**Membrane proteins of cerebral cortex from wild-type female B6C3F1/J mice, captured in peptidiscs (1 to 540 of 2160)**

Cortical tissue from 9-month-old wild-type female mice given vehicle for 8 weeks was homogenized, and a crude membrane fraction was collected by ultracentrifugation. The membranes were solubilized in detergent and transferred into peptidiscs, short amphipathic peptides that wrap membrane proteins in place of detergent. The peptidisc-bound proteins were purified on nickel beads through the peptidiscs' His-tag and then digested for label-free data-independent acquisition mass spectrometry. The profile is enriched for membrane proteins, so it does not reflect whole-tissue composition.

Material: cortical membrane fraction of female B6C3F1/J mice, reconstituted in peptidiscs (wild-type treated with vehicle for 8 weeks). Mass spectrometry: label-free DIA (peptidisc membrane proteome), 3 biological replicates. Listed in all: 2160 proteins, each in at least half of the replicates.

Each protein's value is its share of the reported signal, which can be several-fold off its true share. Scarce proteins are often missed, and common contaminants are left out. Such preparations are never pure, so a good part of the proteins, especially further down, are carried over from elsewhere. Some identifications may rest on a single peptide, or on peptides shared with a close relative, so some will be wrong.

gene name	share (ppm)	known location
Plp1	33000	cell membrane and myelin membrane
Mtco2	28000	mitochondrion
Atp1a2	22000	membrane and cell membrane
Slc25a4	17000	mitochondrion and membrane
Tuba1c	17000	cytoplasm and cytoskeleton
Slc1a2	15000	cell membrane
Tuba4a	14000	cytoplasm and cytoskeleton
Tubb4a	12000	cytoplasm and cytoskeleton
Stxbp1	12000	cytoplasm and cytosol
Atp1b1	12000	cell membrane and apical cell membrane
Tubb3	11000	cytoplasm and cytoskeleton
Vdac1	9400	mitochondrion and cell membrane
Atp1a3	8900	cell membrane
Csnk2b	8900	nucleus
Glul	8600	cytoplasm and cytosol
Gna13	8100	membrane and melanosome
Tuba1a	8100	cytoplasm and cytoskeleton
Cox6c	7800	mitochondrion
Mbp	7500	myelin membrane and cytoplasm
Atp5a1	6800	
Dhx30	5900	
Gapdh	5800	cytoplasm and cytosol
Gnao1	5400	cell membrane and membrane
Atp1a1	5400	cell membrane and basolateral cell membrane
Cd81	5300	cell membrane and basolateral cell membrane
Rras2	5200	cell membrane and Golgi
Thy1	5100	cell membrane
Stx1b	5000	membrane
Tubb2a	4900	cytoplasm and cytoskeleton
Ckap5	4900	cytoplasm and cytoskeleton
Gnb1	4800	
Gnb4	4800	
Slc1a3	4300	cell membrane
Pkm	4300	cytoplasm and nucleus
Ppih	4100	nucleus and cytoplasm
Guk1	4100	photoreceptor inner segment and cytoplasm
Dpysl2	3900	cytoplasm and cytosol
Ndufa8	3800	mitochondrion
Gpm6a	3700	cell membrane and cell projection
Ndufa5	3600	mitochondrion
Tuba8	3500	cytoplasm and cytoskeleton
Atp6v0a1	3400	
Hk1	3300	mitochondrion and cytoplasm
Nsf	3300	cytoplasm
Vdac2	3200	mitochondrion and membrane
Slc17a7	3200	cytoplasmic vesicle and secretory vesicle
Cntn1	3100	cell membrane
Etnppl	3000	mitochondrion
Noto	3000	nucleus
Mtch1	2900	
Dnm1	2900	
Cog2	2900	Golgi
Vamp2	2900	cytoplasmic vesicle and secretory vesicle
Syp	2800	cytoplasmic vesicle and secretory vesicle
Vdac3	2800	mitochondrion and membrane
Nol11	2700	nucleus and nucleolus
Ndufb4	2700	mitochondrion
Mrgpra3	2700	cell membrane
Mtatp8	2700	mitochondrion
Naaladl1	2600	apical cell membrane
Ecrg4	2600	secreted and cytoplasm
Slc12a5	2500	cell membrane and cell projection
Stx1a	2500	cytoplasmic vesicle and secretory vesicle
Tubb5	2500	cytoplasm and cytoskeleton
Nkg7	2500	cell membrane and cytolytic granule membrane
Slc25a5	2500	mitochondrion and membrane
Slc25a12	2500	mitochondrion
Agrp/Adam8	2500	secreted and Golgi
Nptn	2400	cell membrane and postsynaptic density
Asic4	2400	cell membrane
Atp5c1	2400	
Ndufa6	2300	mitochondrion
Ndufa13	2200	mitochondrion and nucleus
Aldoa	2200	cytoplasm and myofibril
Gnb2	2200	cytoplasm and perinuclear region
Mafb	2200	nucleus
Atp6v0d1	2100	membrane and lysosome
Nkain2	2100	cell membrane
Pced1b	2100	
Ctnnd1	2000	cell junction and adherens junction
Mtnd5	2000	mitochondrion
Atp2b2	1900	cell membrane and apical cell membrane
Adamts1	1900	secreted and extracellular space
Snap25	1900	cytoplasm and perinuclear region
Mog	1900	membrane
Cadm3	1900	cell membrane and cell junction
Rab3a	1900	cytoplasm and cytosol
Camk2a	1900	cytoplasm and synapse
Lsm6	1900	cytoplasm and nucleus
Cplx3	1800	synapse and cell membrane
Sirpa	1800	membrane
Sv2a	1800	presynapse and cytoplasmic vesicle
Ndufaf4	1800	mitochondrion and membrane
Cox6b1	1800	mitochondrion
Crmp1	1700	
Igsf8	1700	cell membrane
Cisd1	1700	mitochondrion
Pth1r	1700	cell membrane
Calm1/Calm2/Calm3	1700	cytoplasm and cytoskeleton
Ndufa4	1700	mitochondrion
Vamp1	1700	cytoplasmic vesicle and secretory vesicle
Pm20d1	1700	secreted
Gng3	1600	cell membrane
Cd47	1600	
Atp6v1h	1600	cytoplasmic vesicle and clathrin-coated vesicle membrane
Ndufb10	1600	mitochondrion
Syngr3	1600	cytoplasmic vesicle and secretory vesicle
Syt1	1600	cytoplasmic vesicle and secretory vesicle membrane
Odf2l	1600	cytoplasm and cytoskeleton
Dnm3	1600	cytoplasm and cytoskeleton
Tubb6	1600	cytoplasm and cytoskeleton
Ndufs5	1500	mitochondrion
Vsnl1	1500	
Ndufa2	1500	mitochondrion
Slc4a4	1400	basolateral cell membrane and cell membrane
Ptprd	1400	
Ebf2	1400	nucleus
Glp2r	1400	cell membrane
Hba-a1	1400	
Slc4a10	1400	basolateral cell membrane and apical cell membrane
Atp2b4	1400	
Cltc	1400	cytoplasmic vesicle membrane and membrane
Uqcrq	1400	mitochondrion
Atp2b1	1400	cell membrane and basolateral cell membrane
Ndufc2	1300	mitochondrion
Atp6v1a	1300	cytoplasm and cytosol
Vgll1	1300	nucleus
Atp2b3	1300	
Ndufa12	1200	mitochondrion
Gpm6b	1200	
Sv2b	1200	cytoplasmic vesicle and secretory vesicle
Atp2a2	1200	endoplasmic reticulum and sarcoplasmic reticulum membrane
Ap2b1	1200	cell membrane and membrane
Ppp3ca	1100	cytoplasm and cell membrane
Phb1	1100	mitochondrion and nucleus
Syn2	1100	synapse
Aldoc	1100	
Atp5mpl	1100	
Mag	1100	cell membrane and membrane raft
Syn1	1000	synapse and Golgi
Ncoa3	1000	cytoplasm and nucleus
Atp6v1g2	1000	melanosome and cytoplasmic vesicle
Slc30a3	1000	cytoplasmic vesicle and secretory vesicle
Ap2a1	1000	cell membrane and membrane
Papss1	1000	
Scn9a	980	cell membrane and cell projection
2210010C04Rik	970	
Lsamp	970	cell membrane
Prkcb	970	cytoplasm and nucleus
Nobox	960	nucleus
Slc6a6	960	cell membrane
Uqcr10	960	mitochondrion
Ypel2	950	nucleus and nucleolus
Cldn11	950	cell junction and tight junction
Ndufb1	940	mitochondrion
Gng2	920	cell membrane
Atp6v1e1	920	apical cell membrane and cytoplasmic vesicle
Ywhae	910	nucleus and cytoplasm
H2bc7/H2bc14/H2bc3/…	900	nucleus and chromosome
Ofd1	880	cytoplasm and cytoskeleton
Nptx1	880	secreted and cytoplasmic vesicle
H2bc1	860	nucleus and chromosome
Rassf1	850	
Slc25a22	850	mitochondrion
Pttg1ip2	850	membrane
Slc3a2	850	apical cell membrane and cell membrane
Ptges2	850	Golgi and nucleus
Tmem30a	840	membrane and cell membrane
Ndufb7	840	mitochondrion
Hbb-b2	840	
Coil	830	nucleus and cajal body
Tnr	830	secreted and extracellular space
Slc6a11	820	cell membrane
Eef1a2	820	endoplasmic reticulum
Cct2	820	cytoplasm
Dpysl3	820	cytoplasm and cell projection
Lsmem1	800	membrane
Gng12	800	cell membrane
Rab14	790	recycling endosome and early endosome membrane
Negr1	790	cell membrane
Cadm2	780	cell membrane and synapse
Septin7	780	
Nle1	780	nucleus and nucleolus
Ndrg2	770	cytoplasm and perinuclear region
Gria4	760	cell membrane and postsynaptic cell membrane
Slc6a1	750	cell membrane and presynapse
Ncald	750	
Ncam1	750	cell membrane
Gtpbp1	730	cytoplasm
Sfxn3	720	mitochondrion
Ap2m1	720	cell membrane and membrane
Nme1	710	cytoplasm and nucleus
Basp1	710	cell membrane and cell projection
Gnai1	710	nucleus and cytoplasm
Mtnd4	690	mitochondrion
Phb2	690	mitochondrion and cytoplasm
Septin8	690	
Dpp10	680	
Eef1a1	680	cytoplasm and nucleus
Scamp1	680	Golgi and recycling endosome membrane
Rac1	680	cell membrane and melanosome
Syngr1	680	cytoplasmic vesicle and secretory vesicle
Camk2b	680	cytoplasm and cytoskeleton
Supt5h	670	nucleus
Ube2v2	660	
Rab10	660	cytoplasmic vesicle membrane and Golgi
Gnai2	650	cytoplasm and cytoskeleton
Ogdhl	640	
Cplx2	630	cytoplasm and cytosol
Mal2	630	cell membrane and apical cell membrane
Atp8a1	630	cytoplasmic vesicle and secretory vesicle
Cadm1	620	cell membrane and synaptic cell membrane
Vcp	620	cytoplasm and cytosol
Ddost	620	endoplasmic reticulum
Mpp2	610	cell projection and dendrite
Mtatp6	610	mitochondrion
Mtnd1	610	mitochondrion
Gng7	600	cell membrane
Mtch2	600	mitochondrion
Opcml	590	
H2ax	590	nucleus and chromosome
Dync1h1	590	cytoplasm and cytoskeleton
Grm3	590	cell membrane
Napb	590	membrane
Septin5	590	cytoplasm and cytoskeleton
Hbb-b1	580	
Itgav	580	cell membrane and cell junction
Cd200	580	cell membrane
Cdc42	570	cell membrane and midbody
L1cam	560	
Adam22	560	cell membrane and cell projection
Crls1	560	mitochondrion
Gale	560	
Ap2a2	550	cell membrane and membrane
Nipsnap1	550	mitochondrion
Bsg	550	cell membrane and photoreceptor inner segment
Slc38a3	550	cell membrane and basolateral cell membrane
Mgst3	540	mitochondrion
Vps35	540	cytoplasm and membrane
Rab15	540	cell membrane
Uqcrb	540	mitochondrion
Rtn1	530	endoplasmic reticulum and Golgi
Aup1	530	endoplasmic reticulum and lipid droplet
Cct5	530	cytoplasm and cytoskeleton
Rap1a	530	cell membrane and cell junction
Dpp6	530	
Tubb4b	530	cytoplasm and cytoskeleton
Hsp90aa1	520	nucleus and cytoplasm
Myo10	520	cytoplasm and cytosol
Kcna2	510	cell membrane and membrane
Ntm	510	cell membrane
Cct6a	510	cytoplasm
Ndufb6	500	mitochondrion
Actn1	490	
Atl1	490	endoplasmic reticulum and Golgi
Cct3	480	cytoplasm
Tmem65	480	cell membrane and mitochondrion
Lancl2	480	nucleus and cytoplasm
Acsl6	480	
Cend1	480	membrane
Ndufb9	480	mitochondrion
Ppp3r1	480	cytoplasm and cytosol
Gpx4	480	mitochondrion and cytoplasm
Prnp	480	cell membrane and Golgi
Plpp3	480	cell membrane and basolateral cell membrane
Osbpl8	470	endoplasmic reticulum and nucleus
Atp4a	470	
Slc8a2	470	cell membrane and basolateral cell membrane
Ap2s1	460	cell membrane and membrane
Ndufa7	460	mitochondrion
Amn	460	apical cell membrane and cell membrane
Tomm70	460	mitochondrion
Ncam2	460	cell membrane
Exoc7	460	cytoplasm and cytosol
Kcnab2	460	cytoplasm and membrane
Snap91	460	cell membrane and membrane
Slc25a11	460	mitochondrion
Adam23	450	cell membrane and secreted
Strn	450	cytoplasm and membrane
Add1	450	cytoplasm and cytoskeleton
Maob	450	mitochondrion
Cct4	450	cytoplasm and melanosome
Sh3gl2	450	cytoplasm and membrane
Slc4a7	440	
Rab2a	440	endoplasmic reticulum and melanosome
Gnaz	440	membrane
Gnaq	430	cell membrane and Golgi
Gdap1	430	mitochondrion and cytoplasm
Cct8	430	cytoplasm and cytoskeleton
Chit1	430	secreted and lysosome
Hspa8	430	cytoplasm and melanosome
Synj1	430	
Lgi1	430	secreted and synapse
Plxdc2	430	
Tcp1	430	cytoplasm and cytosol
H2ac20/Hist2h2aa1	420	nucleus and chromosome
Rtn3	420	endoplasmic reticulum and Golgi
Ndufb3	420	mitochondrion
Acly	420	
Scamp5	420	cell membrane and Golgi
Ppp2r1a	420	cytoplasm and nucleus
Immt	410	mitochondrion
Rab3c	410	cell membrane
Csnk2a1	410	nucleus
Col4a4	410	secreted and extracellular space
Cadm4	400	membrane
Atp1b3	400	apical cell membrane and basolateral cell membrane
Prkcg	390	cytoplasm and perinuclear region
Rap2b	390	recycling endosome membrane
Lingo1	390	cell membrane
Napg	390	membrane and Golgi
Gng4	380	cell membrane
Cpne6	380	cytoplasm and cell membrane
Hspa5	380	endoplasmic reticulum and melanosome
Pura	370	nucleus
Dnase1	370	secreted and zymogen granule
Adprm	370	
Gad2	370	cytoplasm and cytosol
Grm2	370	cell membrane and synapse
Oaz3	360	nucleus and cytoplasm
Dmxl2	360	cytoplasmic vesicle and secretory vesicle
Rap2a	360	midbody and cell projection
Arf5	360	Golgi and cytoplasm
Camkv	360	cell membrane and cytoplasmic vesicle membrane
Cct7	360	cytoplasm
Olfm1	350	secreted and synapse
Ildr2	350	endoplasmic reticulum and cell junction
Cntnap1	350	membrane and cell junction
Sirt2	350	nucleus and cytoplasm
Capza2	350	
Slc24a2	340	cell membrane
Sfxn1	340	mitochondrion
Arl8a	340	late endosome membrane and lysosome
Ly6h	330	cell membrane
Rhob	330	late endosome membrane and cell membrane
Cdipt	330	endoplasmic reticulum and cell membrane
Cap1	330	cell membrane
Gpr37l1	330	cell membrane and cell projection
Aqp4	330	cell membrane and basolateral cell membrane
Ank2	330	
Adprh	320	
Omg	320	cell membrane
Rab3b	320	cell membrane and Golgi
Hnrnpl	320	
Vapa	320	endoplasmic reticulum and cell membrane
Fxyd7	320	cell membrane
Gpr158	310	cell membrane and postsynaptic cell membrane
Mbd3	310	nucleus and chromosome
Slc35b2	310	Golgi
Ndrg1	310	cytoplasm and cytosol
Sfxn5	310	mitochondrion
Kras	310	cell membrane and endomembrane system
Rtn4	310	endoplasmic reticulum and cell membrane
Lrp1	310	cell membrane and membrane
Ntrk2	310	cell membrane and endosome membrane
Rhoa	310	cell membrane and cytoplasm
Ociad2	310	endosome and mitochondrion
Lin7a	310	cell membrane and basolateral cell membrane
Prodh2	300	
Actr1a	300	cytoplasm and cytoskeleton
Septin3	300	cytoplasm and cytoskeleton
Ugp2	300	cytoplasm
mt-Nd3	300	mitochondrion
Pbld1	300	
Atp6v1c1	300	cytoplasmic vesicle and secretory vesicle
Dlg4	300	cell membrane and postsynaptic density
Rab1a	290	Golgi and endoplasmic reticulum
Alad	290	cytoplasm and cytosol
Tmed10	290	endoplasmic reticulum and Golgi
Nipsnap2	290	mitochondrion and cytoplasm
Samm50	290	mitochondrion and cytoplasm
Ndufa1	290	mitochondrion
Cd9	290	cell membrane and membrane
Mapre3	290	cytoplasm and cytoskeleton
Ndufa3	290	mitochondrion
Hnrnpk	290	cytoplasm and nucleus
Fxyd6	290	cell membrane
Cds2	290	endoplasmic reticulum
Psmd7	290	
Slc39a10	280	cell membrane and apical cell membrane
Dnaja2	280	membrane
Gria2	280	cell membrane and postsynaptic cell membrane
Ndrg3	280	
Cntnap2	280	
Dpysl5	280	cytoplasm
Ywhaq	280	cytoplasm
Slc32a1	280	cytoplasmic vesicle membrane and presynapse
Hspa12a	280	cytoplasm and nucleus
Pld3	280	endoplasmic reticulum and lysosome
Fasn	280	cytoplasm and melanosome
Mgll	280	cytoplasm and cytosol
Capzb	280	
Slc6a17	270	cytoplasmic vesicle and secretory vesicle
Septin4	270	cytoplasm and cell projection
Septin11	270	cytoplasm and cytoskeleton
Slc4a8	270	cell membrane and apical cell membrane
Rbpjl	270	nucleus
Wdr37	270	cytoplasm and nucleus
Snrpb	270	cytoplasm and cytosol
Bin1	270	nucleus and cytoplasm
Cct6b	260	cytoplasm
Maoa	260	mitochondrion
Slc44a1	260	cell membrane and mitochondrion
Tmed2	260	cytoplasmic vesicle membrane and cytoplasmic vesicle
Stx12	260	endosome membrane and Golgi
Snx6	260	early endosome membrane and cytoplasmic vesicle
Bcan	260	secreted and extracellular space
Sh3glb2	260	
Slc12a2	260	basolateral cell membrane
Vapb	260	endoplasmic reticulum
Map4k5	260	cytoplasm
Sptbn2	260	
Kcnma1	250	cell membrane
Map2	250	cytoplasm and cytoskeleton
Letm1	250	mitochondrion
Pxt1	250	peroxisome
Rpn2	250	endoplasmic reticulum
Tppp	250	Golgi and cytoplasm
Hsp90ab1	250	cytoplasm and melanosome
Skint9	250	membrane
Ttyh1	250	cell membrane
Glis2	250	nucleus and cytoplasm
Lamp5	250	cytoplasmic vesicle membrane and cell membrane
Slc25a13	250	mitochondrion
H4c1	250	nucleus and chromosome
Cnr1	250	cell membrane and mitochondrion
Hacd3	250	endoplasmic reticulum
Mocs2	240	
Rgs7	240	
Rab5a	240	cell membrane and early endosome membrane
Nefl	240	cell projection and axon
Ptprs	240	cell membrane and cell projection
Nckap1	240	cell membrane and cell projection
Mapk1	240	cytoplasm and cytoskeleton
Apoo	240	mitochondrion and endoplasmic reticulum
Arf1	240	Golgi and synapse
Dlg1	240	cell membrane and basolateral cell membrane
Csf2rb	240	membrane
Enpp6	240	cell membrane
Depdc5	240	lysosome and cytoplasm
Ggt1	230	
Wdr7	230	
Icam5	230	membrane
Alcam	230	
Nfasc	230	
Ctnna2	230	cell membrane and cytoplasm
Or5p51	230	cell membrane
Synpr	230	
Hras	230	cell membrane and Golgi
Has1	230	membrane
Tmed7	230	
Cfl1	230	nucleus and cytoplasm
Rab33b	230	Golgi and preautophagosomal structure membrane
Hpcal4	230	
Awat2	230	endoplasmic reticulum
Arl6ip5	230	endoplasmic reticulum and cell membrane
Nlgn3	220	cell membrane and synapse
Mff	220	
Psmc1	220	cytoplasm and nucleus
mt-Nd2	220	mitochondrion
Endod1	220	secreted
Gad1	220	
Gdpd1	220	cytoplasm and membrane
Atp6v1d	220	membrane and cytoplasmic vesicle
Por	220	endoplasmic reticulum
Ywhaz	220	cytoplasm and melanosome
Nrcam	210	cell membrane and cell projection
Rogdi	210	nucleus and presynapse
Sacm1l	210	endoplasmic reticulum and Golgi
Ywhag	210	cytoplasm and cytosol
Atp6v1f	210	cytoplasmic vesicle and secretory vesicle
Psmc4	210	cytoplasm and nucleus
Reep5	210	
Scarb2	210	lysosome
Dnaja1	210	membrane and cytoplasm
Canx	210	endoplasmic reticulum and mitochondrion
Septin6	210	cytoplasm and cytoskeleton
Prkca	200	
Gnb5	200	membrane
Rpn1	200	endoplasmic reticulum
Nptxr	200	
Adcy9	200	cell membrane
Plxna4	200	cell membrane
Pip4k2a	200	cell membrane and nucleus
Stum	200	membrane
Tspan2	200	membrane
Vps26b	200	cytoplasm and membrane
Amph	200	cytoplasmic vesicle and secretory vesicle
Mtarc2	200	mitochondrion and peroxisome
Gap43	200	cell membrane and cell projection
Rab35	200	cell membrane and membrane
Ctnnb1	200	cytoplasm and nucleus
Snap47	200	endomembrane system and cytoplasm
Slc8a1	200	
Gng13	200	cell membrane
Ndufa11	200	mitochondrion
Psmd14	200	
Psmd2	200	
Stxbp5	200	cytoplasm and cell membrane
Ppp3cb	200	cytoplasm
Scn2a	200	cell membrane
Cyfip2	190	cytoplasm and nucleus
Palm	190	cell membrane and cell projection
Rasal1	190	
Acsbg1	190	cytoplasm and cytoplasmic vesicle
Timm50	190	mitochondrion
Gpr108	190	Golgi
Adcy5	190	cell membrane and cell projection
Hnrnpa3	190	nucleus
Zpld2	190	
Tpp1	190	lysosome and melanosome
Hyou1	190	endoplasmic reticulum
Arpc3	190	cytoplasm and cytoskeleton
Syt2	190	
Mapt	190	cytoplasm and cytosol
Ina	190	
Nefm	180	cytoplasm and cytoskeleton
Slc6a7	180	synaptic cell membrane
Clta	180	cytoplasmic vesicle membrane and membrane
Abi1	180	cytoplasm and nucleus
Dgki	180	cell projection and axon
Cap2	180	cell membrane
Rab1b	180	cytoplasm and membrane
Psmd11	180	
Fam162a	180	mitochondrion
Mtx2	180	mitochondrion
mt-Co3	180	mitochondrion
Cpne9	180	
Rab7a	180	cytoplasmic vesicle and phagosome membrane
Tmx4	180	nucleus and endoplasmic reticulum
Epb41l3	180	cytoplasm and cytoskeleton
C1rl	180	secreted
Cspg5	180	cell membrane and synaptic cell membrane
Stxbp5l	170	cytoplasm and cell membrane
Gnas	170	cell membrane and apical cell membrane
Hbb-bs	170	
Pip4k2b	170	endoplasmic reticulum and cell membrane
Syt7	170	cell membrane and presynaptic cell membrane
Add2	170	cytoplasm and cytoskeleton
Dnajc6	170	cytoplasmic vesicle and clathrin-coated vesicle

Myelin proteins (Plp1, Mbp), the sodium/potassium pump subunits (Atp1a1, Atp1a2, Atp1a3, Atp1b1) and the astrocytic glutamate transporters Slc1a2 and Slc1a3 rank near the top, as expected for cortical membranes. Mitochondrial membrane proteins such as Mtco2 and Slc25a4 (inner membrane) and Vdac1 (outer membrane) are also prominent, so the crude membrane fraction still carries mitochondria. Tubulins and some cytosolic enzymes (Gapdh, Pkm, Glul) co-purify as membrane-associated or carry-over proteins.